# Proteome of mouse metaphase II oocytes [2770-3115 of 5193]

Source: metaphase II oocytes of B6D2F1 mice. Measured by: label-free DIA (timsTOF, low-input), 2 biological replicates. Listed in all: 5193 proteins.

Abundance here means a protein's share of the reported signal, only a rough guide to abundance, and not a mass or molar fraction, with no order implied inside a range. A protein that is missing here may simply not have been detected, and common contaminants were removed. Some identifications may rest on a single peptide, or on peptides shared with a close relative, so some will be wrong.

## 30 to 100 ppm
Gene name	Description
Abhd13	Protein ABHD13
Abhd6	Monoacylglycerol lipase ABHD6
Acy1	Aminoacylase-1
Aebp2	Zinc finger protein AEBP2
Ago3	Protein argonaute-3
Agtr1b	Type-1 angiotensin II receptor B
Ahcyl1	S-adenosylhomocysteine hydrolase-like protein 1
Anapc1	Anaphase-promoting complex subunit 1
Ankrd27	Ankyrin repeat domain-containing protein 27
Anp32a	Acidic leucine-rich nuclear phosphoprotein 32 family member A
Anxa2	Annexin A2
Ap3d1	AP-3 complex subunit delta-1
Apba2	Amyloid-beta A4 precursor protein-binding family A member 2
Arf4	ADP-ribosylation factor 4
Arfip2	Arfaptin-2
Arhgap28	Rho GTPase-activating protein 28
Atg101	Autophagy-related protein 101
Atpaf1	ATP synthase mitochondrial F1 complex assembly factor 1
Avl9	Late secretory pathway protein AVL9 homolog
B2m	Beta-2-microglobulin
Bcl2l1	Bcl-2-like protein 1
Bmi1	Polycomb complex protein BMI-1
Bmp2k	BMP-2-inducible protein kinase
Bora	Protein aurora borealis
Bub1	Mitotic checkpoint serine/threonine-protein kinase BUB1
Carnmt1	Carnosine N-methyltransferase
Casp8	Caspase-8
Cdc37l1	Hsp90 co-chaperone Cdc37-like 1
Cdc42se2	CDC42 small effector protein 2
Cdc73	Parafibromin
Cep164	Centrosomal protein of 164 kDa
Cert1	Ceramide transfer protein
Cetn1	Centrin-1
Cetn2	Centrin-2
Chm	Rab proteins geranylgeranyltransferase component A 1
Cirbp	Cold-inducible RNA-binding protein
Clip1	CAP-Gly domain-containing linker protein 1
Clip2	CAP-Gly domain-containing linker protein 2
Clns1a	Methylosome subunit pICln
Cndp2	Cytosolic non-specific dipeptidase
Cnnm4	Metal transporter CNNM4
Cog6	Conserved oligomeric Golgi complex subunit 6
Col6a4	Collagen alpha-4(VI) chain
Coq3	Ubiquinone biosynthesis O-methyltransferase, mitochondrial
Cpeb1	Cytoplasmic polyadenylation element-binding protein 1
Cpsf2	Cleavage and polyadenylation specificity factor subunit 2
Cryz	Quinone oxidoreductase
Csnk2a2	Casein kinase II subunit alpha'
Ctbp1	C-terminal-binding protein 1
Cwc27	Spliceosome-associated protein CWC27 homolog
Cyb561d2	Transmembrane reductase CYB561D2
Cyrib	CYFIP-related Rac1 interactor B
Dclre1a	DNA cross-link repair 1A protein
Dek	Protein DEK
Dhrs1	Dehydrogenase/reductase SDR family member 1
Dhrs7b	Dehydrogenase/reductase SDR family member 7B
Dhx33	ATP-dependent RNA helicase DHX33
Dnajc10	DnaJ homolog subfamily C member 10
Dnajc11	DnaJ homolog subfamily C member 11
Dnajc2	DnaJ homolog subfamily C member 2
Dnajc5	DnaJ homolog subfamily C member 5
Dock7	Dedicator of cytokinesis protein 7
Dock9	Dedicator of cytokinesis protein 9
Dusp12	Dual specificity protein phosphatase 12
Edrf1	Erythroid differentiation-related factor 1
Eef1e1	Eukaryotic translation elongation factor 1 epsilon-1
Eif3m	Eukaryotic translation initiation factor 3 subunit M
Eipr1	EARP and GARP complex-interacting protein 1
Elmo1	Engulfment and cell motility protein 1
Emc2	ER membrane protein complex subunit 2
Emc7	Endoplasmic reticulum membrane protein complex subunit 7
Eola1	Protein EOLA1
Epsti1	Epithelial-stromal interaction protein 1
Ewsr1	RNA-binding protein EWS
Exd1	piRNA biogenesis protein EXD1
Exoc8	Exocyst complex component 8
Exosc8	Exosome complex component RRP43
Fam114a2	Protein FAM114A2
Fam118a	Protein FAM118A
Fastkd5	FAST kinase domain-containing protein 5, mitochondrial
Fbp2	Fructose-1,6-bisphosphatase isozyme 2
Fbxo3	F-box only protein 3
Fbxw11	F-box/WD repeat-containing protein 11
Fdx1	Adrenodoxin, mitochondrial
Fibp	Acidic fibroblast growth factor intracellular-binding protein
Fkbp3	Peptidyl-prolyl cis-trans isomerase FKBP3
Frmd8	FERM domain-containing protein 8
Gabarapl2	Gamma-aminobutyric acid receptor-associated protein-like 2
Galnt12	Polypeptide N-acetylgalactosaminyltransferase 12
Gas2l3	GAS2-like protein 3
Gas6	Growth arrest-specific protein 6
Gch1	GTP cyclohydrolase 1
Gfm2	Ribosome-releasing factor 2, mitochondrial
Git1	ARF GTPase-activating protein GIT1
Glcci1	Glucocorticoid-induced transcript 1 protein
Glt8d1	Glycosyltransferase 8 domain-containing protein 1
Glul	Glutamine synthetase
Gnpat	Dihydroxyacetone phosphate acyltransferase
Golt1b	Vesicle transport protein GOT1B
Gpc4	Glypican-4
Gpd1l	Glycerol-3-phosphate dehydrogenase 1-like protein
Gpx6	Glutathione peroxidase 6
Gtf2a1	Transcription initiation factor IIA subunit 1
Gtpbp1	GTP-binding protein 1
Gxylt1	Glucoside xylosyltransferase 1
H1-4	Histone H1.4
H1-5	Histone H1.5
Hbs1l	HBS1-like protein
Hdhd2	Haloacid dehalogenase-like hydrolase domain-containing protein 2
Herc4	Probable E3 ubiquitin-protein ligase HERC4
Hirip3	HIRA-interacting protein 3
Hjurp	Holliday junction recognition protein
Hmg20a	High mobility group protein 20A
Hsdl2	Hydroxysteroid dehydrogenase-like protein 2
Hyi	Putative hydroxypyruvate isomerase
Jagn1	Protein jagunal homolog 1
Jak1	Tyrosine-protein kinase JAK1
Jtb	Protein JTB
Kif5b	Kinesin-1 heavy chain
Klhl18	Kelch-like protein 18
Krt19	Keratin, type I cytoskeletal 19
Lig3	DNA ligase 3
Lmnb2	Lamin-B2
Lnx2	Ligand of Numb protein X 2
Lpgat1	Acyl-CoA:lysophosphatidylglycerol acyltransferase 1
Lrch4	Leucine-rich repeat and calponin homology domain-containing protein 4
Lyz1	Lysozyme C-1
Macroh2a1	Core histone macro-H2A.1
Mad2l1	Mitotic spindle assembly checkpoint protein MAD2A
Madd	MAP kinase-activating death domain protein
Magoh	Protein mago nashi homolog
Map1lc3b	Microtubule-associated protein 1 light chain 3 beta
Mapk8ip3	C-Jun-amino-terminal kinase-interacting protein 3
Mcu	Calcium uniporter protein, mitochondrial
Med1	Mediator of RNA polymerase II transcription subunit 1
Mepce	7SK snRNA methylphosphate capping enzyme
Metap1	Methionine aminopeptidase 1
Metap1d	Methionine aminopeptidase 1D, mitochondrial
Mfn1	Mitofusin-1
Mfsd1	Lysosomal dipeptide transporter MFSD1
Mia3	Transport and Golgi organization protein 1 homolog
Mib1	E3 ubiquitin-protein ligase MIB1
Minpp1	Multiple inositol polyphosphate phosphatase 1
Mlf2	Myeloid leukemia factor 2
Mpdz	Multiple PDZ domain protein
Mrpl12	Large ribosomal subunit protein bL12m
Mrpl41	Large ribosomal subunit protein mL41
Mrps14	Small ribosomal subunit protein uS14m
Mrtfa	Myocardin-related transcription factor A
Mrtfb	Myocardin-related transcription factor B
Mtcl2/Mtcl1	Microtubule cross-linking factor 2
Mtnd1	NADH-ubiquinone oxidoreductase chain 1
Myh14	Myosin-14
Myo1b	Unconventional myosin-Ib
Naa25	N-alpha-acetyltransferase 25, NatB auxiliary subunit
Ncoa5	Nuclear receptor coactivator 5
Ndufa11	NADH dehydrogenase [ubiquinone] 1 alpha subcomplex subunit 11
Ndufaf6	NADH dehydrogenase (ubiquinone) complex I, assembly factor 6
Nemp1	Nuclear envelope integral membrane protein 1
Nfatc2ip	NFATC2-interacting protein
Nfu1	NFU1 iron-sulfur cluster scaffold homolog, mitochondrial
Ntan1	Protein N-terminal asparagine amidohydrolase
Ntpcr	Cancer-related nucleoside-triphosphatase homolog
Nuf2	Kinetochore protein Nuf2
Nup160	Nuclear pore complex protein Nup160
Nup188	Nucleoporin NUP188
Nup62	Nuclear pore glycoprotein p62
Odr4	Protein odr-4 homolog
Olah	S-acyl fatty acid synthase thioesterase, medium chain
Osbpl11	Oxysterol-binding protein-related protein 11
Osbpl2	Oxysterol-binding protein-related protein 2
Oser1	Oxidative stress-responsive serine-rich protein 1
Oxnad1	Oxidoreductase NAD-binding domain-containing protein 1
Papss1	Bifunctional 3'-phosphoadenosine 5'-phosphosulfate synthase 1
Parp1	Poly [ADP-ribose] polymerase 1
Pcyt1a	Choline-phosphate cytidylyltransferase A
Pdcd6	Programmed cell death protein 6
Pde12	2',5'-phosphodiesterase 12
Pde1b	Dual specificity calcium/calmodulin-dependent 3',5'-cyclic nucleotide phosphodiesterase 1B
Pde6d	Retinal rod rhodopsin-sensitive cGMP 3',5'-cyclic phosphodiesterase subunit delta
Pelp1	Proline-, glutamic acid- and leucine-rich protein 1
Pgm3	Phosphoacetylglucosamine mutase
Phyhipl	Phytanoyl-CoA hydroxylase-interacting protein-like
Pip4k2a	Phosphatidylinositol 5-phosphate 4-kinase type-2 alpha
Pip4p1	Type 1 phosphatidylinositol 4,5-bisphosphate 4-phosphatase
Pip5k1c	Phosphatidylinositol 4-phosphate 5-kinase type-1 gamma
Piwil2	Piwi-like protein 2
Pkp1	Plakophilin-1
Pla2g6	85/88 kDa calcium-independent phospholipase A2
Pnma5	Paraneoplastic antigen-like protein 5
Pold3	DNA polymerase delta subunit 3
Poli	DNA polymerase iota
Polr2c	DNA-directed RNA polymerase II subunit RPB3
Pom121	Nuclear envelope pore membrane protein POM 121
Ppm1f	Protein phosphatase 1F
Ppm1g	Protein phosphatase 1G
Ppp2cb	Serine/threonine-protein phosphatase 2A catalytic subunit beta isoform
Praf2	PRA1 family protein 2
Prmt1	Protein arginine N-methyltransferase 1
Prpf31	U4/U6 small nuclear ribonucleoprotein Prp31
Prpf40a	Pre-mRNA-processing factor 40 homolog A
Prrc2b	Protein PRRC2B
Prxl2b	Prostamide/prostaglandin F synthase
Ptpn2	Tyrosine-protein phosphatase non-receptor type 2
Ptpra	Receptor-type tyrosine-protein phosphatase alpha
Pxmp2	Peroxisomal membrane protein 2
Pygl	Glycogen phosphorylase, liver form
Pym1	Partner of Y14 and mago
Q8BGC1	UPF0489 protein C5orf22 homolog
Rab8b	Ras-related protein Rab-8B
Raet1e	Retinoic acid early-inducible protein 1-epsilon
Ranbp3	Ran-binding protein 3
Rapgef5	Rap guanine nucleotide exchange factor 5
Rassf5	Ras association domain-containing protein 5
Reps1	RalBP1-associated Eps domain-containing protein 1
Rfc5	Replication factor C subunit 5
Rhbdd1	Rhomboid-related protein 4
Rps6ka6	Ribosomal protein S6 kinase alpha-6
Rsc1a1	Regulatory solute carrier protein family 1 member 1
Rtn4	Reticulon-4
Rtn4ip1	NAD(P)H oxidoreductase RTN4IP1, mitochondrial
Rwdd1	RWD domain-containing protein 1
Sclt1	Sodium channel and clathrin linker 1
Scrn2	Secernin-2
Scyl1	N-terminal kinase-like protein
Setd6	N-lysine methyltransferase SETD6
Sgta	Small glutamine-rich tetratricopeptide repeat-containing protein alpha
Sh3gl1	Endophilin-A2
Sirt1	NAD-dependent protein deacetylase sirtuin-1
Sirt4	NAD-dependent protein lipoamidase sirtuin-4, mitochondrial
Slc15a4	Solute carrier family 15 member 4
Slc16a3	Monocarboxylate transporter 4
Slc18a2	Synaptic vesicular amine transporter
Slc25a14	Brain mitochondrial carrier protein 1
Slc25a51	Mitochondrial nicotinamide adenine dinucleotide transporter SLC25A51
Slc30a9	Proton-coupled zinc antiporter SLC30A9, mitochondrial
Slc35a3	UDP-N-acetylglucosamine transporter
Slc35b3	Adenosine 3'-phospho 5'-phosphosulfate transporter 2
Slc7a5	Large neutral amino acids transporter small subunit 1
Smchd1	Structural maintenance of chromosomes flexible hinge domain-containing protein 1
Smg8	Nonsense-mediated mRNA decay factor SMG8
Smndc1	Survival of motor neuron-related-splicing factor 30
Snrnp70	U1 small nuclear ribonucleoprotein 70 kDa
Snupn	Snurportin-1
Spag7	Sperm-associated antigen 7
Spag9	C-Jun-amino-terminal kinase-interacting protein 4
Spg7	Mitochondrial inner membrane m-AAA protease component paraplegin
Sptan1	Spectrin alpha chain, non-erythrocytic 1
Srsf2	Serine/arginine-rich splicing factor 2
Stim1	Stromal interaction molecule 1
Stn1	CST complex subunit STN1
Sts	Steryl-sulfatase
Stxbp6	Syntaxin-binding protein 6
Sympk	Symplekin
Synj2bp	Synaptojanin-2-binding protein
Tacc1	Transforming acidic coiled-coil-containing protein 1
Taf5	Transcription initiation factor TFIID subunit 5
Tango2	Transport and Golgi organization 2 homolog
Tars2	Threonine--tRNA ligase, mitochondrial
Tcn2	Transcobalamin-2
Tdh	L-threonine 3-dehydrogenase, mitochondrial
Tent4a	Terminal nucleotidyltransferase 4A
Tial1	Nucleolysin TIAR
Timm10	Mitochondrial import inner membrane translocase subunit Tim10
Tmem120a	Transmembrane protein 120A
Tmem230	Transmembrane protein 230
Tmem30a	Cell cycle control protein 50A
Tmem35b	Transmembrane protein 35B
Tnfaip8	Tumor necrosis factor alpha-induced protein 8
Tomm40	Mitochondrial import receptor subunit TOM40 homolog
Tpm2	Tropomyosin beta chain
Tpm4	Tropomyosin alpha-4 chain
Tra2b	Transformer-2 protein homolog beta
Trpc4ap	Short transient receptor potential channel 4-associated protein
Tspan14	Tetraspanin-14
Ttc39a	Tetratricopeptide repeat protein 39A
Tti1	TELO2-interacting protein 1 homolog
Ttk	Dual specificity protein kinase TTK
Tut1	Speckle targeted PIP5K1A-regulated poly(A) polymerase
Twf2	Twinfilin-2
Ubac1	Ubiquitin-associated domain-containing protein 1
Ufl1	E3 UFM1-protein ligase 1
Ufm1	Ubiquitin-fold modifier 1
Usp4	Ubiquitin carboxyl-terminal hydrolase 4
Vps35l	VPS35 endosomal protein-sorting factor-like
Vps50	Syndetin
Washc5	WASH complex subunit 5
Wbp11	WW domain-binding protein 11
Wdhd1	WD repeat and HMG-box DNA-binding protein 1
Wdr45	WD repeat domain phosphoinositide-interacting protein 4
Wdtc1	WD and tetratricopeptide repeats protein 1
Whamm	WASP homolog-associated protein with actin, membranes and microtubules
Wipi2	WD repeat domain phosphoinositide-interacting protein 2
Wrnip1	ATPase WRNIP1
Xpo4	Exportin-4
Yrdc	Threonylcarbamoyl-AMP synthase
Zbtb8os	Protein archease
Zdhhc13	Palmitoyltransferase ZDHHC13
Zdhhc20	Palmitoyltransferase ZDHHC20
Znf513	Zinc finger protein 513
Znf830	Zinc finger protein 830
Znfx1	NFX1-type zinc finger-containing protein 1

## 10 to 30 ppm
Gene name	Description
Agk	Acylglycerol kinase, mitochondrial
Akap17b	A-kinase anchor protein 17B
Alg1	Chitobiosyldiphosphodolichol beta-mannosyltransferase
Ano10	Anoctamin-10
Atg14	Beclin 1-associated autophagy-related key regulator
Atg3	Ubiquitin-like-conjugating enzyme ATG3
Ceacam2	Cell adhesion molecule CEACAM2
Cep70	Centrosomal protein of 70 kDa
Cox5a	Cytochrome c oxidase subunit 5A, mitochondrial
Cwc22	Pre-mRNA-splicing factor CWC22 homolog
Dgke	Diacylglycerol kinase epsilon
Dr1	Protein Dr1
Eif3d	Eukaryotic translation initiation factor 3 subunit D
Fam234a	Protein FAM234A
Fbxl4	F-box/LRR-repeat protein 4
Get1	Guided entry of tail-anchored proteins factor 1
Ggact	Gamma-glutamylaminecyclotransferase
Gls	Glutaminase kidney isoform, mitochondrial
Gng12	Guanine nucleotide-binding protein G(I)/G(S)/G(O) subunit gamma-12
Golph3	Golgi phosphoprotein 3
Gstz1	Maleylacetoacetate isomerase
Haus4	HAUS augmin-like complex subunit 4
Hax1	HCLS1-associated protein X-1
Herc2	E3 ubiquitin-protein ligase HERC2
Ilf3	Interleukin enhancer-binding factor 3
Limk1	LIM domain kinase 1
Mettl26	Methyltransferase-like 26
Nubp2	Cytosolic Fe-S cluster assembly factor NUBP2
Nudt16	U8 snoRNA-decapping enzyme
Ppil1	Peptidyl-prolyl cis-trans isomerase-like 1
Ppp6r3	Serine/threonine-protein phosphatase 6 regulatory subunit 3
Prrc2a	Protein PRRC2A
Pygm	Glycogen phosphorylase, muscle form
Ramac	RNA guanine-N7 methyltransferase activating subunit
Smc3	Structural maintenance of chromosomes protein 3
Sumo1	Small ubiquitin-related modifier 1
Tmem165	Putative divalent cation/proton antiporter TMEM165
Ttc19	Tetratricopeptide repeat protein 19, mitochondrial
Txndc17	Thioredoxin domain-containing protein 17
Ugdh	UDP-glucose 6-dehydrogenase
Usp30	Ubiquitin carboxyl-terminal hydrolase 30
Yars2	Tyrosine--tRNA ligase, mitochondrial
Ythdf2	YTH domain-containing family protein 2
Zc2hc1a	Zinc finger C2HC domain-containing protein 1A